# PC 48:6

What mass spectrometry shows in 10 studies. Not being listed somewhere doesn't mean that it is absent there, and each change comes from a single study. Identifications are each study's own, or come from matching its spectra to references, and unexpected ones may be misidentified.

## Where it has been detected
• retina (Mus musculus): 4 studies
• kidney (Mus musculus): 2 studies
• skeletal muscle (Danio rerio): 1 study
• GSC 8-11 cells (Homo sapiens): 1 study
• MIA PaCa-2 cells (Homo sapiens): 1 study
• foreskin fibroblasts (Homo sapiens): 1 study
• foreskin fibroblasts (Homo sapiens with Human betaherpesvirus 5): 1 study
• umbilical vein endothelial cells (Homo sapiens): 1 study
• ARPE-19 cells (Homo sapiens): 1 study
• MRC-5 cells (Homo sapiens): 1 study
• foreskin fibroblasts (Human betaherpesvirus 5): 1 study
• umbilical vein endothelial cells (Human betaherpesvirus 5): 1 study
• ARPE-19 cells (Human betaherpesvirus 5): 1 study
• MRC-5 cells (Human betaherpesvirus 5): 1 study
• MRC-9 cells (Human betaherpesvirus 5): 1 study
• eye (Mus musculus): 1 study
• testis (Mus musculus): 1 study
• blood plasma (Mus musculus): 1 study
• sciatic nerve (Mus musculus): 1 study

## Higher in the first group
• human foreskin fibroblast (HFF) cells grown to confluence and serum-starved; HCMV infection vs mock infection, 72 h post-infection: 4.3-fold (n=3)
• human foreskin fibroblast (HFF) cells grown to confluence and serum-starved; HCMV infection vs mock infection, 96 h post-infection: 3.1-fold (n=3)
• human foreskin fibroblasts (HFF), confluent and serum-starved; HCMV infection (72 h) vs mock infection: 8.9-fold (n=10)

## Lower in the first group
• testis of 8-10 week old male C57BL/6J mice; Fads2 knockout vs wild type: 6.7-fold (n=3)